Title: Saccharomyces cerevisiae CYC1 – Cytochrome c isoform 1

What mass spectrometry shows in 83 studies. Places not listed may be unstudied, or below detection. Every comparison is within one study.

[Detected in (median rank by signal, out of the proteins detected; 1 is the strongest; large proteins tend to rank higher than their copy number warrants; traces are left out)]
  meiotic cells: no. 210 of 2600 (1 study)
  yeast bread (Triticum aestivum with Saccharomyces cerevisiae): no. 230 of 1400 (1 study)
  colonies: no. 490 of 2500 (1 study)
  cultured cells: no. 570 of 3200 (69 studies, middle half 290 to 1100)

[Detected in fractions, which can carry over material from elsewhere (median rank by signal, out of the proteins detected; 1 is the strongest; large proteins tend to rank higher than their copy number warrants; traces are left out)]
  cultured cells, mitochondria: no. 54 of 2600 (7 studies, 21 to 230)
  cultured cells, 3,000 g pellet: no. 210 of 3900 (1 study)
  cultured cells, 1,000 g pellet: no. 260 of 3900 (1 study)
  cultured cells, nucleus: no. 240 of 3300 (1 study)
  cultured cells, insoluble fraction: no. 360 of 2800 (1 study)
  cultured cells, soluble fraction: no. 410 of 2200 (2 studies, 320 to 500)
  cultured cells, 6,000 g pellet: no. 650 of 4000 (1 study)
  cultured cells, 78,000 g pellet: no. 560 of 2800 (1 study)
  cultured cells, chromatin: no. 730 of 4000 (1 study)

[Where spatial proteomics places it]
  mitochondrion: yeast cells

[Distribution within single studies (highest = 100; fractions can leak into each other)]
  fractions of cultured cells: 3,000 g pellet 100, 1,000 g pellet 69, 6,000 g pellet 24, 78,000 g pellet 13, down to 12,000 g pellet 5

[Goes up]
  ethanol vs glucose as carbon source, wild type [Saccharomyces cerevisiae cells]: 12× (n=4)
  oleate vs glucose as carbon source [whole cells of Saccharomyces cerevisiae strain BY4741]: 7.5× (n=4)

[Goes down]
  nitrogen limitation (C/N 30) vs carbon limitation [Saccharomyces cerevisiae chemostat cultures at dilution rate 0.2 per hour]: 1.6× (n=2)
  nitrogen limitation (C/N 50) vs carbon limitation [Saccharomyces cerevisiae chemostat cultures at dilution rate 0.2 per hour]: 2.3× (n=2)
  42 °C for 60 min vs 25 °C, wild type [Saccharomyces cerevisiae cells]: 2× (n=3)
  42 °C for 60 min vs 25 °C, Hsf1-depleted Msn2/4-deleted cells [Saccharomyces cerevisiae cells]: 2.8× (n=3)
  37 °C for 60 min vs 25 °C, Hsf1-depleted Msn2/4-deleted cells [Saccharomyces cerevisiae cells]: 2.6× (n=3)
  42 °C for 30 min vs 25 °C, control strain [Saccharomyces cerevisiae anchor-away strain cells]: 1.6× (n=3)
  42 °C for 30 min vs 25 °C, Hsf1-depleted Msn2/4-deleted cells [Saccharomyces cerevisiae anchor-away strain cells]: 1.9× (n=3)
  2 h recovery vs YPE growth, wild type [Saccharomyces cerevisiae cells]: 2× (n=3)
  10 h vs 0 h in sporulation medium [diploid SK1 budding yeast cells]: 1.5× (n=3)
  rrp6 deletion vs wild type, both naive [Saccharomyces cerevisiae BY4741 rrp6 deletion cells vs Saccharomyces cerevisiae BY4741 wild-type cells]: 1.6× (n=4)
  PMR1 deletion vs wild type [Saccharomyces cerevisiae cells grown on synthetic minimal glucose medium for 24 h]: 1.9× (n=3)
  ubc4 deletion vs wild type [exponentially growing Saccharomyces cerevisiae W303 cells in YEPD medium at 25 °C]: 1.4× (n=3)
  8 mM DTT (2 h) vs untreated [whole-cell homogenate of Saccharomyces cerevisiae (strain SSY122) cells grown in SCD medium]: 2.4× (n=3)
  PSD1 overexpression import stress vs no stress [whole-cell lysates of W303 yeast expressing V5-Pdr3]: 1.6× (n=3)